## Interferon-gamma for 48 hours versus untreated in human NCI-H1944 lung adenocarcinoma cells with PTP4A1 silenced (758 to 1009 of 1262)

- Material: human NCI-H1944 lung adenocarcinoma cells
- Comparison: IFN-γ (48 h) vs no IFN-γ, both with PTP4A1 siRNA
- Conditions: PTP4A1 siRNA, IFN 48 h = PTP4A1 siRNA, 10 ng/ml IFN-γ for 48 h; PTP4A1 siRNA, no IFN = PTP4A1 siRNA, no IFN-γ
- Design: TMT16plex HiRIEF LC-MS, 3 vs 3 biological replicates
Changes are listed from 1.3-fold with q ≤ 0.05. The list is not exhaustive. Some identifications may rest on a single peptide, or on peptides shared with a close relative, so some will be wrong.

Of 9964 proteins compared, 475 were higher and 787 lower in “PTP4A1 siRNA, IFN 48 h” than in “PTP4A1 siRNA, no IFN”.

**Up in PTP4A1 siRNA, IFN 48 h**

| gene | protein id | fold change | same direction in |
| --- | --- | --- | --- |
| DDO | Q99489 | 1.4-fold | 3/3 |
| ACOT1 | Q86TX2 | 1.4-fold | 3/3 |
| SHFL | Q9NUL5 | 1.3-fold | 3/3 |
| RND3 | P61587 | 1.3-fold | 3/3 |
| SMIM19 | Q96E16 | 1.3-fold | 3/3 |
| NCOA7 | Q8NI08 | 1.3-fold | 3/3 |
| LMF1 | Q96S06 | 1.3-fold | 3/3 |
| COQ8B | Q96D53 | 1.3-fold | 3/3 |
| RNF167 | Q9H6Y7 | 1.3-fold | 3/3 |
| GNG11 | P61952 | 1.3-fold | 3/3 |
| NDST2 | P52849 | 1.3-fold | 3/3 |
| ZNF292 | O60281 | 1.3-fold | 3/3 |
| ZNF280C | Q8ND82 | 1.3-fold | 3/3 |
| TCEA2 | Q15560 | 1.3-fold | 3/3 |
| PRNP | PRNP | 1.3-fold | 3/3 |
| LRIF1 | Q5T3J3 | 1.3-fold | 3/3 |
| ABHD16A | O95870 | 1.3-fold | 3/3 |
| PGPEP1 | Q9NXJ5 | 1.3-fold | 3/3 |
| SLC35F6 | Q8N357 | 1.3-fold | 3/3 |
| RRAGC | Q9HB90 | 1.3-fold | 3/3 |
| OASL | Q15646 | 1.3-fold | 3/3 |
| VNN1 | O95497 | 1.3-fold | 3/3 |
| CDS2 | O95674 | 1.3-fold | 3/3 |
| GAGE10 | A6NGK3 | 1.3-fold | 3/3 |
| ZNF263 | O14978 | 1.3-fold | 3/3 |
| GSTZ1 | O43708 | 1.3-fold | 3/3 |
| SMCHD1 | A6NHR9 | 1.3-fold | 3/3 |
| SERPINE1 | P05121 | 1.3-fold | 3/3 |
| FRMD8 | Q9BZ67 | 1.3-fold | 3/3 |
| SLCO4A1 | Q96BD0 | 1.3-fold | 3/3 |
| ZNF12 | P17014 | 1.3-fold | 3/3 |
| LAMP2 | P13473 | 1.3-fold | 3/3 |
| ABLIM2 | Q6H8Q1 | 1.3-fold | 3/3 |
| C1orf21 | Q9H246 | 1.3-fold | 3/3 |
| GRAMD1B | Q3KR37 | 1.3-fold | 3/3 |
| ARHGEF2 | Q92974 | 1.3-fold | 3/3 |
| PALM | O75781 | 1.3-fold | 3/3 |
| PIK3AP1 | Q6ZUJ8 | 1.3-fold | 3/3 |
| CYBRD1 | Q53TN4 | 1.3-fold | 3/3 |
| ELAC1 | Q9H777 | 1.3-fold | 3/3 |
| SPPL2B | Q8TCT7 | 1.3-fold | 3/3 |
| DHRS4L2 | Q6PKH6 | 1.3-fold | 3/3 |
| FNIP1 | Q8TF40 | 1.3-fold | 3/3 |
| RCN1 | Q15293 | 1.3-fold | 3/3 |
| BNIP3L | O60238 | 1.3-fold | 3/3 |
| SRSF12 | Q8WXF0 | 1.3-fold | 3/3 |
| ALDH3B1 | P43353 | 1.3-fold | 3/3 |
| CXCL16 | Q9H2A7 | 1.3-fold | 3/3 |
| SLC22A4 | Q9H015 | 1.3-fold | 3/3 |
| TMEM132D | Q14C87 | 1.3-fold | 3/3 |
| HMGCL | P35914 | 1.3-fold | 3/3 |
| ZEB1 | P37275 | 1.3-fold | 3/3 |
| IFIT2 | P09913 | 1.3-fold | 3/3 |
| ZNF460 | Q14592 | 1.3-fold | 3/3 |
| CYRIA | Q9H0Q0 | 1.3-fold | 3/3 |
| KCTD7 | Q96MP8 | 1.3-fold | 3/3 |
| MITD1 | Q8WV92 | 1.3-fold | 3/3 |
| PSAP | P07602 | 1.3-fold | 3/3 |
| MAFF | Q9ULX9 | 1.3-fold | 3/3 |
| SAYSD1 | Q9NPB0 | 1.3-fold | 3/3 |
| BAMBI | Q13145 | 1.3-fold | 3/3 |
| GSTK1 | Q9Y2Q3 | 1.3-fold | 3/3 |
| FHIT | P49789 | 1.3-fold | 3/3 |
| CMTR1 | Q8N1G2 | 1.3-fold | 3/3 |
| SOS2 | Q07890 | 1.3-fold | 3/3 |
| SLC20A1 | Q8WUM9 | 1.3-fold | 3/3 |
| VIM | P08670 | 1.3-fold | 3/3 |
| GPT2 | Q8TD30 | 1.3-fold | 3/3 |
| LRRC8D | Q7L1W4 | 1.3-fold | 3/3 |
| NNMT | P40261 | 1.3-fold | 3/3 |
| KDSR | Q06136 | 1.3-fold | 3/3 |
| L3HYPDH | Q96EM0 | 1.3-fold | 3/3 |
| TMEM67 | Q5HYA8 | 1.3-fold | 3/3 |
| ZNF181 | Q2M3W8 | 1.3-fold | 3/3 |
| SARS1 | P49591 | 1.3-fold | 3/3 |
| BET1 | O15155 | 1.3-fold | 3/3 |
| PDCD4 | Q53EL6 | 1.3-fold | 3/3 |
| SLC44A2 | Q8IWA5 | 1.3-fold | 3/3 |
| CASP4 | P49662 | 1.3-fold | 3/3 |
| CTH | P32929 | 1.3-fold | 3/3 |
| ITPRIP | Q8IWB1 | 1.3-fold | 3/3 |
| SLC51A | Q86UW1 | 1.3-fold | 3/3 |
| EPB41L2 | O43491 | 1.3-fold | 3/3 |
| EIF2AK2 | P19525 | 1.3-fold | 3/3 |
| MAX | P61244 | 1.3-fold | 3/3 |
| POLI | Q9UNA4 | 1.3-fold | 3/3 |
| CNPY2 | Q9Y2B0 | 1.3-fold | 3/3 |
| SDCBP | O00560 | 1.3-fold | 3/3 |
| ZNF382 | Q96SR6 | 1.3-fold | 3/3 |
| CBR3 | O75828 | 1.3-fold | 3/3 |
| YARS1 | P54577 | 1.3-fold | 3/3 |
| OSMR | Q99650 | 1.3-fold | 3/3 |
| HNF4G | Q14541 | 1.3-fold | 3/3 |
| CNNM4 | Q6P4Q7 | 1.3-fold | 3/3 |
| EHD3 | Q9NZN3 | 1.3-fold | 3/3 |
| KLF4 | O43474 | 1.3-fold | 3/3 |
| LCN2 | P80188 | 1.3-fold | 3/3 |

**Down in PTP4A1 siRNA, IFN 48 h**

| gene name | accession | fold change | same direction in |
| --- | --- | --- | --- |
| STK17A | Q9UEE5 | 1.5-fold | 3/3 |
| DACT2 | Q5SW24 | 1.5-fold | 3/3 |
| RNF138 | Q8WVD3 | 1.5-fold | 3/3 |
| EEF2K | O00418 | 1.5-fold | 3/3 |
| DCLK1 | O15075 | 1.5-fold | 3/3 |
| TAGLN | Q01995 | 1.5-fold | 3/3 |
| DDX5 | P17844 | 1.5-fold | 3/3 |
| UBE2S | Q16763 | 1.5-fold | 3/3 |
| SLC12A9 | Q9BXP2 | 1.5-fold | 3/3 |
| BORA | Q6PGQ7 | 1.5-fold | 3/3 |
| SPA17 | Q15506 | 1.5-fold | 3/3 |
| MAGEA12 | P43365 | 1.5-fold | 3/3 |
| C4orf3 | C4orf3 | 1.5-fold | 3/3 |
| R3HDM1 | Q15032 | 1.5-fold | 3/3 |
| JOSD2 | Q8TAC2 | 1.5-fold | 3/3 |
| MSMO1 | Q15800 | 1.5-fold | 3/3 |
| LAMB3 | Q13751 | 1.5-fold | 3/3 |
| NPY1R | P25929 | 1.5-fold | 3/3 |
| ACMSD | Q8TDX5 | 1.5-fold | 3/3 |
| SMIM4 | SMIM4 | 1.5-fold | 3/3 |
| TMEM242 | Q9NWH2 | 1.5-fold | 3/3 |
| GNB5 | O14775 | 1.5-fold | 3/3 |
| RIPOR1 | Q6ZS17 | 1.5-fold | 3/3 |
| RAB15 | P59190 | 1.5-fold | 3/3 |
| PDZK1 | Q5T2W1 | 1.5-fold | 3/3 |
| PHF19 | Q5T6S3 | 1.5-fold | 3/3 |
| ZNF398 | Q8TD17 | 1.5-fold | 3/3 |
| LAD1 | O00515 | 1.5-fold | 3/3 |
| NUP210L | Q5VU65 | 1.5-fold | 3/3 |
| S100A14 | Q9HCY8 | 1.5-fold | 3/3 |
| SLC12A8 | A0AV02 | 1.5-fold | 3/3 |
| S100A2 | P29034 | 1.5-fold | 3/3 |
| PSMC3IP | Q9P2W1 | 1.5-fold | 3/3 |
| DCAF4 | Q8WV16 | 1.5-fold | 3/3 |
| FHL2 | Q14192 | 1.4-fold | 3/3 |
| P3H2 | Q8IVL5 | 1.4-fold | 3/3 |
| MLPH | Q9BV36 | 1.4-fold | 3/3 |
| LRR1 | Q96L50 | 1.4-fold | 3/3 |
| CIBAR1 | A1XBS5 | 1.4-fold | 3/3 |
| CSDE1 | O75534 | 1.4-fold | 3/3 |
| CAVIN2 | O95810 | 1.4-fold | 3/3 |
| TLE6 | Q9H808 | 1.4-fold | 3/3 |
| KIF4A | O95239 | 1.4-fold | 3/3 |
| NT5DC2 | Q9H857 | 1.4-fold | 3/3 |
| CDC42BPG | Q6DT37 | 1.4-fold | 3/3 |
| UCK2 | Q9BZX2 | 1.4-fold | 3/3 |
| CDCA5 | Q96FF9 | 1.4-fold | 3/3 |
| ST7L | Q8TDW4 | 1.4-fold | 3/3 |
| RIF1 | Q5UIP0 | 1.4-fold | 3/3 |
| TTLL4 | Q14679 | 1.4-fold | 3/3 |
| MNX1 | P50219 | 1.4-fold | 3/3 |
| RDH10 | Q8IZV5 | 1.4-fold | 3/3 |
| SIVA1 | O15304 | 1.4-fold | 3/3 |
| PCGF3 | Q3KNV8 | 1.4-fold | 3/3 |
| PHTF2 | Q8N3S3 | 1.4-fold | 3/3 |
| ITGB3BP | Q13352 | 1.4-fold | 3/3 |
| RAD54B | Q9Y620 | 1.4-fold | 3/3 |
| CDK2 | P24941 | 1.4-fold | 3/3 |
| YAE1 | Q9NRH1 | 1.4-fold | 3/3 |
| FANCG | O15287 | 1.4-fold | 3/3 |
| MREG | Q8N565 | 1.4-fold | 3/3 |
| B3GNT3 | Q9Y2A9 | 1.4-fold | 3/3 |
| TIMELESS | Q9UNS1 | 1.4-fold | 3/3 |
| CHST4 | Q8NCG5 | 1.4-fold | 3/3 |
| PDZK1IP1 | Q13113 | 1.4-fold | 3/3 |
| CKAP2 | Q8WWK9 | 1.4-fold | 3/3 |
| PDP2 | Q9P2J9 | 1.4-fold | 3/3 |
| HSPG2 | P98160 | 1.4-fold | 3/3 |
| F11R | Q9Y624 | 1.4-fold | 3/3 |
| GDAP2 | Q9NXN4 | 1.4-fold | 3/3 |
| NUFIP1 | Q9UHK0 | 1.4-fold | 3/3 |
| PYCR2 | Q96C36 | 1.4-fold | 3/3 |
| MAD2L1 | Q13257 | 1.4-fold | 3/3 |
| PRIM2 | P49643 | 1.4-fold | 3/3 |
| HTRA1 | Q92743 | 1.4-fold | 3/3 |
| ZFPM1 | Q8IX07 | 1.4-fold | 3/3 |
| CEP78 | Q5JTW2 | 1.4-fold | 3/3 |
| LATS1 | O95835 | 1.4-fold | 3/3 |
| NET1 | Q7Z628 | 1.4-fold | 3/3 |
| SERF2 | P84101 | 1.4-fold | 3/3 |
| BLM | P54132 | 1.4-fold | 3/3 |
| USH1C | Q9Y6N9 | 1.4-fold | 3/3 |
| AKIRIN1 | Q9H9L7 | 1.4-fold | 3/3 |
| RASGRP2 | Q7LDG7 | 1.4-fold | 3/3 |
| GPC1 | P35052 | 1.4-fold | 3/3 |
| PPP2R3A | Q06190 | 1.4-fold | 3/3 |
| ADI1 | Q9BV57 | 1.4-fold | 3/3 |
| ZGRF1 | Q86YA3 | 1.4-fold | 3/3 |
| SAMD1 | Q6SPF0 | 1.4-fold | 3/3 |
| TC2N | Q8N9U0 | 1.4-fold | 3/3 |
| IL1RAP | Q9NPH3 | 1.4-fold | 3/3 |
| AMMECR1L | Q6DCA0 | 1.4-fold | 3/3 |
| TLE1 | Q04724 | 1.4-fold | 3/3 |
| PKN3 | Q6P5Z2 | 1.4-fold | 3/3 |
| TICRR | Q7Z2Z1 | 1.4-fold | 3/3 |
| ZNF665 | Q9H7R5 | 1.4-fold | 3/3 |
| RAB37 | Q96AX2 | 1.4-fold | 3/3 |
| SUFU | Q9UMX1 | 1.4-fold | 3/3 |
| TCN2 | P20062 | 1.4-fold | 3/3 |
| CD14 | P08571 | 1.4-fold | 3/3 |
| PITX2 | Q99697 | 1.4-fold | 3/3 |
| ABCB6 | Q9NP58 | 1.4-fold | 3/3 |
| DNAJC15 | Q9Y5T4 | 1.4-fold | 3/3 |
| STIL | Q15468 | 1.4-fold | 3/3 |
| TSR3 | Q9UJK0 | 1.4-fold | 3/3 |
| VRK3 | Q8IV63 | 1.4-fold | 3/3 |
| PDSS1 | Q5T2R2 | 1.4-fold | 3/3 |
| ANKRD40 | Q6AI12 | 1.4-fold | 3/3 |
| CKS1B | P61024 | 1.4-fold | 3/3 |
| TUSC2 | O75896 | 1.4-fold | 3/3 |
| SPC24 | Q8NBT2 | 1.4-fold | 3/3 |
| CENPT | Q96BT3 | 1.4-fold | 3/3 |
| LMCD1 | Q9NZU5 | 1.4-fold | 3/3 |
| DSP | P15924 | 1.4-fold | 3/3 |
| CKB | P12277 | 1.4-fold | 3/3 |
| CELSR2 | Q9HCU4 | 1.4-fold | 3/3 |
| CETN3 | O15182 | 1.4-fold | 3/3 |
| PTPN21 | Q16825 | 1.4-fold | 3/3 |
| RECQL4 | O94761 | 1.4-fold | 3/3 |
| CHST15 | Q7LFX5 | 1.4-fold | 3/3 |
| CHD7 | Q9P2D1 | 1.4-fold | 3/3 |
| RPUSD4 | Q96CM3 | 1.4-fold | 3/3 |
| NEK6 | Q9HC98 | 1.4-fold | 3/3 |
| EPHB3 | P54753 | 1.4-fold | 3/3 |
| CIT | O14578 | 1.4-fold | 3/3 |
| HID1 | Q8IV36 | 1.4-fold | 3/3 |
| ANKRD26 | Q9UPS8 | 1.4-fold | 3/3 |
| HGFAC | Q04756 | 1.4-fold | 3/3 |
| KIF23 | Q02241 | 1.4-fold | 3/3 |
| SEC14L1 | Q92503 | 1.4-fold | 3/3 |
| GCNT3 | O95395 | 1.4-fold | 3/3 |
| CEP85 | Q6P2H3 | 1.4-fold | 3/3 |
| JADE1 | Q6IE81 | 1.4-fold | 3/3 |
| AAMP | Q13685 | 1.4-fold | 3/3 |
| OBSL1 | O75147 | 1.4-fold | 3/3 |
| PICK1 | Q9NRD5 | 1.4-fold | 3/3 |
| SMIM26 | A0A096LP01 | 1.4-fold | 3/3 |
| F2RL1 | P55085 | 1.4-fold | 3/3 |
| SFT2D2 | O95562 | 1.4-fold | 3/3 |
| MECOM | Q03112 | 1.4-fold | 3/3 |
| RAB3A | P20336 | 1.4-fold | 3/3 |
| VILL | O15195 | 1.4-fold | 3/3 |
| CENPM | Q9NSP4 | 1.4-fold | 3/3 |
| NUDT11 | Q96G61 | 1.4-fold | 3/3 |
| INPP5D | Q92835 | 1.4-fold | 3/3 |
| C11orf97 | A0A1B0GVM6 | 1.4-fold | 3/3 |
| SNAPC3 | Q92966 | 1.4-fold | 3/3 |
| RAP1GAP | P47736 | 1.4-fold | 3/3 |
| NOA1 | Q8NC60 | 1.4-fold | 3/3 |
| TRIM26 | Q12899 | 1.4-fold | 3/3 |
| POLA1 | P09884 | 1.4-fold | 3/3 |
| PLCG1 | P19174 | 1.4-fold | 3/3 |
| EAF2 | Q96CJ1 | 1.4-fold | 3/3 |
| TOB2 | Q14106 | 1.4-fold | 3/3 |
| TNIP3 | Q96KP6 | 1.4-fold | 3/3 |